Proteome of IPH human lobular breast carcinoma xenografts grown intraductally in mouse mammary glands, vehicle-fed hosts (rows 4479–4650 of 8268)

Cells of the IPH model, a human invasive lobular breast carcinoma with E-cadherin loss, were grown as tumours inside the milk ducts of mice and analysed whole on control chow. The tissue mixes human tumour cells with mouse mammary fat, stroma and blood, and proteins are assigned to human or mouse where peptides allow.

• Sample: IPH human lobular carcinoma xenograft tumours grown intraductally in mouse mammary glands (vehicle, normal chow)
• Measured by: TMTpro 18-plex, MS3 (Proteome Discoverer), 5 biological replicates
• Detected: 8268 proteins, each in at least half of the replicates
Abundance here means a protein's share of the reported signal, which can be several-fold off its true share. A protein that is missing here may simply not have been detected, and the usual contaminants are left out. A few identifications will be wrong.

| Gene name | Protein id | Description | Matched species | Share (ppm) |
| --- | --- | --- | --- | --- |
| ADIPOR1 | Q96A54 | Adiponectin receptor protein 1 | Homo sapiens | 48 |
| Aimp1 | P31230 | Aminoacyl tRNA synthase complex-interacting multifunctional protein 1 | Mus musculus | 47 |
| Anxa8 | O35640 | Annexin A8 | Mus musculus | 47 |
| ZNF346 | Q9UL40 | Zinc finger protein 346 | Homo sapiens | 47 |
| KIF1C | O43896 | Kinesin-like protein KIF1C | Homo sapiens | 47 |
| RAB3IP | Q96QF0 | Rab-3A-interacting protein | Homo sapiens | 47 |
| DNAJC10 | Q8IXB1 | DnaJ homolog subfamily C member 10 | Homo sapiens | 47 |
| MRPS31 | Q92665 | Small ribosomal subunit protein mS31 | Homo sapiens | 47 |
| COX19 | Q49B96 | Cytochrome c oxidase assembly protein COX19 | Homo sapiens | 47 |
| SPECC1L | Q69YQ0 | Cytospin-A | Homo sapiens | 47 |
| CCDC91 | Q7Z6B0 | Coiled-coil domain-containing protein 91 | Homo sapiens | 47 |
| PRPF38B | Q5VTL8 | Pre-mRNA-splicing factor 38B | Homo sapiens | 47 |
| MRPS15 | P82914 | Small ribosomal subunit protein uS15m | Homo sapiens | 47 |
| HUS1 | O60921 | Checkpoint protein HUS1 | Homo sapiens | 47 |
| Acat2 | Q8CAY6 | Acetyl-CoA acetyltransferase, cytosolic | Mus musculus | 47 |
| PHAX | Q9H814 | Phosphorylated adapter RNA export protein | Homo sapiens | 47 |
| Commd10 | Q8JZY2 | COMM domain-containing protein 10 | Mus musculus | 47 |
| Pgp | Q8CHP8 | Glycerol-3-phosphate phosphatase | Mus musculus | 47 |
| Celf1 | P28659 | CUGBP Elav-like family member 1 | Mus musculus | 47 |
| Eif3b | Q8JZQ9 | Eukaryotic translation initiation factor 3 subunit B | Mus musculus | 47 |
| UBA3 | Q8TBC4 | NEDD8-activating enzyme E1 catalytic subunit | Homo sapiens | 47 |
| Bpnt1 | Q9Z0S1 | 3'(2'),5'-bisphosphate nucleotidase 1 | Mus musculus | 47 |
| UHRF1 | Q96T88 | E3 ubiquitin-protein ligase UHRF1 | Homo sapiens | 47 |
| Sfxn3 | Q91V61 | Sideroflexin-3 | Mus musculus | 47 |
| HOMER3 | Q9NSC5 | Homer protein homolog 3 | Homo sapiens | 47 |
| TOP2B | Q02880 | DNA topoisomerase 2-beta | Homo sapiens | 47 |
| EMC2 | Q15006 | ER membrane protein complex subunit 2 | Homo sapiens | 47 |
| TERF2 | Q15554 | Telomeric repeat-binding factor 2 | Homo sapiens | 47 |
| CCNT1 | O60563 | Cyclin-T1 | Homo sapiens | 47 |
| FCSK | Q8N0W3 | L-fucose kinase | Homo sapiens | 47 |
| Mtarc2 | Q922Q1 | Mitochondrial amidoxime reducing component 2 | Mus musculus | 47 |
| TAPT1 | Q6NXT6 | Transmembrane anterior posterior transformation protein 1 homolog | Homo sapiens | 47 |
| Unc93b1 | Q8VCW4 | Protein unc-93 homolog B1 | Mus musculus | 46 |
| Smoc2 | Q8CD91 | SPARC-related modular calcium-binding protein 2 | Mus musculus | 46 |
| Slc12a2 | P55012 | Solute carrier family 12 member 2 | Mus musculus | 46 |
| ATP5MJ | P56378 | ATP synthase F(0) complex subunit j, mitochondrial | Homo sapiens | 46 |
| Ppp1r9b | Q6R891 | Neurabin-2 | Mus musculus | 46 |
| Gatd1 | Q8BFQ8 | Glutamine amidotransferase-like class 1 domain-containing protein 1 | Mus musculus | 46 |
| NAP1L4 | Q99733 | Nucleosome assembly protein 1-like 4 | Homo sapiens | 46 |
| DDX50 | Q9BQ39 | ATP-dependent RNA helicase DDX50 | Homo sapiens | 46 |
| Eng | Q63961 | Endoglin | Mus musculus | 46 |
| NDOR1 | Q9UHB4 | NADPH-dependent diflavin oxidoreductase 1 | Homo sapiens | 46 |
| CWC27 | Q6UX04 | Spliceosome-associated protein CWC27 homolog | Homo sapiens | 46 |
| Sigmar1 | O55242 | Sigma non-opioid intracellular receptor 1 | Mus musculus | 46 |
| Fitm2 | P59266 | Acyl-coenzyme A diphosphatase FITM2 | Mus musculus | 46 |
| ROGDI | Q9GZN7 | Protein rogdi homolog | Homo sapiens | 46 |
| Spag7 | Q7TNE3 | Sperm-associated antigen 7 | Mus musculus | 46 |
| Sestd1 | Q80UK0 | SEC14 domain and spectrin repeat-containing protein 1 | Mus musculus | 46 |
| Ldhd | Q7TNG8 | Probable D-lactate dehydrogenase, mitochondrial | Mus musculus | 46 |
| Aacs | Q9D2R0 | Acetoacetyl-CoA synthetase | Mus musculus | 46 |
| NDUFA10 | O95299 | NADH dehydrogenase [ubiquinone] 1 alpha subcomplex subunit 10, mitochondrial | Homo sapiens | 46 |
| RAB21 | Q9UL25 | Ras-related protein Rab-21 | Homo sapiens | 46 |
| UQCC3 | Q6UW78 | Ubiquinol-cytochrome-c reductase complex assembly factor 3 | Homo sapiens | 46 |
| Phkb | Q7TSH2 | Phosphorylase b kinase regulatory subunit beta | Mus musculus | 46 |
| REXO4 | Q9GZR2 | RNA exonuclease 4 | Homo sapiens | 46 |
| TIA1 | P31483 | Cytotoxic granule associated RNA binding protein TIA1 | Homo sapiens | 46 |
| TIMM10B | Q9Y5J6 | Mitochondrial import inner membrane translocase subunit Tim10 B | Homo sapiens | 46 |
| CDK9 | P50750 | Cyclin-dependent kinase 9 | Homo sapiens | 46 |
| DSN1 | Q9H410 | Kinetochore-associated protein DSN1 homolog | Homo sapiens | 46 |
| P2RX4 | Q99571 | P2X purinoceptor 4 | Homo sapiens | 46 |
| MRPL15 | Q9P015 | Large ribosomal subunit protein uL15m | Homo sapiens | 46 |
| Inip | Q3TXT3 | SOSS complex subunit C | Mus musculus | 46 |
| Mgu | P10746 | Uroporphyrinogen-III synthase | Homo sapiens | 46 |
| SCAMP2 | O15127 | Secretory carrier-associated membrane protein 2 | Homo sapiens | 46 |
| Naaa | Q9D7V9 | N-acylethanolamine-hydrolyzing acid amidase | Mus musculus | 46 |
| TGM2 | P21980 | Protein-glutamine gamma-glutamyltransferase 2 | Homo sapiens | 46 |
| Ndufv2 | Q9D6J6 | NADH dehydrogenase [ubiquinone] flavoprotein 2, mitochondrial | Mus musculus | 46 |
| HMGB2 | P26583 | High mobility group protein B2 | Homo sapiens | 46 |
| WDR3 | Q9UNX4 | WD repeat-containing protein 3 | Homo sapiens | 46 |
| NQO2 | P16083 | Ribosyldihydronicotinamide dehydrogenase [quinone] | Homo sapiens | 46 |
| ARID2 | Q68CP9 | AT-rich interactive domain-containing protein 2 | Homo sapiens | 46 |
| Map3k5 | O35099 | Mitogen-activated protein kinase kinase kinase 5 | Mus musculus | 46 |
| ZHX2 | Q9Y6X8 | Zinc fingers and homeoboxes protein 2 | Homo sapiens | 46 |
| SF3A2 | Q15428 | Splicing factor 3A subunit 2 | Homo sapiens | 46 |
| ANKRD13D | Q6ZTN6 | Ankyrin repeat domain-containing protein 13D | Homo sapiens | 46 |
| FAM8A1 | Q9UBU6 | Protein FAM8A1 | Homo sapiens | 46 |
| Ahsa1 | Q8BK64 | Activator of 90 kDa heat shock protein ATPase homolog 1 | Mus musculus | 46 |
| Ggct | Q9D7X8 | Gamma-glutamylcyclotransferase | Mus musculus | 46 |
| Trim72 | Q1XH17 | Tripartite motif-containing protein 72 | Mus musculus | 46 |
| Eif2s3x | Q9Z0N1 | Eukaryotic translation initiation factor 2 subunit 3, X-linked | Mus musculus | 46 |
| NUDT8 | Q8WV74 | Mitochondrial coenzyme A diphosphatase NUDT8 | Homo sapiens | 46 |
| PLXNA3 | P51805 | Plexin-A3 | Homo sapiens | 46 |
| STAG1 | Q8WVM7 | Cohesin subunit SA-1 | Homo sapiens | 46 |
| Lyve1 | Q8BHC0 | Lymphatic vessel endothelial hyaluronic acid receptor 1 | Mus musculus | 46 |
| Stxbp3 | Q60770 | Syntaxin-binding protein 3 | Mus musculus | 46 |
| RAB19 | A4D1S5 | Ras-related protein Rab-19 | Homo sapiens | 45 |
| TFB1M | Q8WVM0 | Dimethyladenosine transferase 1, mitochondrial | Homo sapiens | 45 |
| RBMS3 | Q6XE24 | RNA-binding motif, single-stranded-interacting protein 3 | Homo sapiens | 45 |
| CPSF2 | Q9P2I0 | Cleavage and polyadenylation specificity factor subunit 2 | Homo sapiens | 45 |
| Msr1 | P30204 | Macrophage scavenger receptor types I and II | Mus musculus | 45 |
| DNAJC2 | Q99543 | DnaJ homolog subfamily C member 2 | Homo sapiens | 45 |
| As3mt | Q91WU5 | Arsenite methyltransferase | Mus musculus | 45 |
| ADRM1 | Q16186 | Proteasomal ubiquitin receptor ADRM1 | Homo sapiens | 45 |
| GALE | Q14376 | UDP-glucose 4-epimerase | Homo sapiens | 45 |
| TP53BP2 | Q13625 | Apoptosis-stimulating of p53 protein 2 | Homo sapiens | 45 |
| ANAPC4 | Q9UJX5 | Anaphase-promoting complex subunit 4 | Homo sapiens | 45 |
| HSPA9 | P38646 | Stress-70 protein, mitochondrial | Homo sapiens | 45 |
| UTP25 | Q68CQ4 | U3 small nucleolar RNA-associated protein 25 homolog | Homo sapiens | 45 |
| C7orf25 | Q9BPX7 | UPF0415 protein C7orf25 | Homo sapiens | 45 |
| MMS19 | Q96T76 | MMS19 nucleotide excision repair protein homolog | Homo sapiens | 45 |
| Arpc3 | Q9JM76 | Actin-related protein 2/3 complex subunit 3 | Mus musculus | 45 |
| Ak3 | Q9WTP7 | GTP:AMP phosphotransferase AK3, mitochondrial | Mus musculus | 45 |
| Idh3a | Q9D6R2 | Isocitrate dehydrogenase [NAD] subunit alpha, mitochondrial | Mus musculus | 45 |
| Slk | O54988 | STE20-like serine/threonine-protein kinase | Mus musculus | 45 |
| HSCB | Q8IWL3 | Iron-sulfur cluster co-chaperone protein HscB | Homo sapiens | 45 |
| Pon1 | P52430 | Serum paraoxonase/arylesterase 1 | Mus musculus | 45 |
| Stat5b | P42232 | Signal transducer and activator of transcription 5B | Mus musculus | 45 |
| Nt5c2 | Q3V1L4 | Cytosolic purine 5'-nucleotidase | Mus musculus | 45 |
| UBE2L6 | O14933 | Ubiquitin/ISG15-conjugating enzyme E2 L6 | Homo sapiens | 45 |
| PARP10 | Q53GL7 | Protein mono-ADP-ribosyltransferase PARP10 | Homo sapiens | 45 |
| UBR7 | Q8N806 | Putative E3 ubiquitin-protein ligase UBR7 | Homo sapiens | 45 |
| ADD1 | P35611 | Alpha-adducin | Homo sapiens | 45 |
| MYO1E | Q12965 | Unconventional myosin-Ie | Homo sapiens | 45 |
| Rbp7 | Q9EPC5 | Retinoid-binding protein 7 | Mus musculus | 45 |
| MTAP | Q13126 | S-methyl-5'-thioadenosine phosphorylase | Homo sapiens | 45 |
| RPL26 | P61254 | Large ribosomal subunit protein uL24 | Homo sapiens | 45 |
| Plxnb2 | B2RXS4 | Plexin-B2 | Mus musculus | 45 |
| Ldb3 | Q9JKS4 | LIM domain-binding protein 3 | Mus musculus | 45 |
| Ptgr3 | Q8BGC4 | Prostaglandin reductase-3 | Mus musculus | 45 |
| B4GALT4 | O60513 | Beta-1,4-galactosyltransferase 4 | Homo sapiens | 45 |
| Mia2 | Q91ZV0 | Melanoma inhibitory activity protein 2 | Mus musculus | 45 |
| Arhgap1 | Q5FWK3 | Rho GTPase-activating protein 1 | Mus musculus | 45 |
| PSMD9 | O00233 | 26S proteasome non-ATPase regulatory subunit 9 | Homo sapiens | 45 |
| Eno3 | P21550 | Beta-enolase | Mus musculus | 45 |
| Nelfe | P19426 | Negative elongation factor E | Mus musculus | 45 |
| ARPP19 | P56211 | cAMP-regulated phosphoprotein 19 | Homo sapiens | 45 |
| SEPTIN8 | Q92599 | Septin-8 | Homo sapiens | 45 |
| Ppm1b | P36993 | Protein phosphatase 1B | Mus musculus | 45 |
| Polr2c | P97760 | DNA-directed RNA polymerase II subunit RPB3 | Mus musculus | 45 |
| Actr6 | Q9D864 | Actin-related protein 6 | Mus musculus | 45 |
| HEXIM1 | O94992 | Protein HEXIM1 | Homo sapiens | 45 |
| Pfas | Q5SUR0 | Phosphoribosylformylglycinamidine synthase | Mus musculus | 44 |
| H2-D1 | P01899 | H-2 class I histocompatibility antigen, D-B alpha chain | Mus musculus | 44 |
| AP2A2 | O94973 | AP-2 complex subunit alpha-2 | Homo sapiens | 44 |
| Exoc8 | Q6PGF7 | Exocyst complex component 8 | Mus musculus | 44 |
| DUSP12 | Q9UNI6 | Dual specificity protein phosphatase 12 | Homo sapiens | 44 |
| TMTC3 | Q6ZXV5 | Protein O-mannosyl-transferase TMTC3 | Homo sapiens | 44 |
| IP6K1 | Q92551 | Inositol hexakisphosphate kinase 1 | Homo sapiens | 44 |
| OCRL | Q01968 | Inositol polyphosphate 5-phosphatase OCRL | Homo sapiens | 44 |
| NUMB | P49757 | Protein numb homolog | Homo sapiens | 44 |
| KNTC1 | P50748 | Kinetochore-associated protein 1 | Homo sapiens | 44 |
| RNPS1 | Q15287 | RNA-binding protein with serine-rich domain 1 | Homo sapiens | 44 |
| Uqcrb | Q9D855 | Cytochrome b-c1 complex subunit 7 | Mus musculus | 44 |
| Lypla2 | Q9WTL7 | Acyl-protein thioesterase 2 | Mus musculus | 44 |
| PAAF1 | Q9BRP4 | Proteasomal ATPase-associated factor 1 | Homo sapiens | 44 |
| CCDC51 | Q96ER9 | Mitochondrial potassium channel | Homo sapiens | 44 |
| Fmod | P50608 | Fibromodulin | Mus musculus | 44 |
| NDUFB3 | O43676 | NADH dehydrogenase [ubiquinone] 1 beta subcomplex subunit 3 | Homo sapiens | 44 |
| COMMD7 | Q86VX2 | COMM domain-containing protein 7 | Homo sapiens | 44 |
| PITPNA | Q00169 | Phosphatidylinositol transfer protein alpha isoform | Homo sapiens | 44 |
| BRAF | P15056 | Serine/threonine-protein kinase B-raf | Homo sapiens | 44 |
| Psmb1 | O09061 | Proteasome subunit beta type-1 | Mus musculus | 44 |
| PA2G4 | Q9UQ80 | Proliferation-associated protein 2G4 | Homo sapiens | 44 |
| ACYP1 | P07311 | Acylphosphatase-1 | Homo sapiens | 44 |
| MSTO1 | Q9BUK6 | Protein misato homolog 1 | Homo sapiens | 44 |
| Palld | Q9ET54 | Palladin | Mus musculus | 44 |
| ELAC2 | Q9BQ52 | Zinc phosphodiesterase ELAC protein 2 | Homo sapiens | 44 |
| Ss18l1 | Q8BW22 | Calcium-responsive transactivator | Mus musculus | 44 |
| CCZ1B | P86790 | Vacuolar fusion protein CCZ1 homolog B | Homo sapiens | 44 |
| ATE1 | O95260 | Arginyl-tRNA--protein transferase 1 | Homo sapiens | 44 |
| ATP6V1G1 | O75348 | V-type proton ATPase subunit G 1 | Homo sapiens | 44 |
| KDM1B | Q8NB78 | Lysine-specific histone demethylase 2 | Homo sapiens | 44 |
| Dnajc1 | Q61712 | DnaJ homolog subfamily C member 1 | Mus musculus | 44 |
| ARMC8 | Q8IUR7 | Armadillo repeat-containing protein 8 | Homo sapiens | 44 |
| Nqo1 | Q64669 | NAD(P)H dehydrogenase [quinone] 1 | Mus musculus | 44 |
| TMEM132A | Q24JP5 | Transmembrane protein 132A | Homo sapiens | 44 |
| PDCL | Q13371 | Phosducin-like protein | Homo sapiens | 44 |
| ZDHHC5 | Q9C0B5 | Palmitoyltransferase ZDHHC5 | Homo sapiens | 44 |
| Prkcz | Q02956 | Protein kinase C zeta type | Mus musculus | 44 |
| AFMID | Q63HM1 | Kynurenine formamidase | Homo sapiens | 44 |
| Gbp6 | A0A0G2JDV3 | Guanylate-binding protein 6 | Mus musculus | 44 |
| PAM16 | Q9Y3D7 | Mitochondrial import inner membrane translocase subunit TIM16 | Homo sapiens | 44 |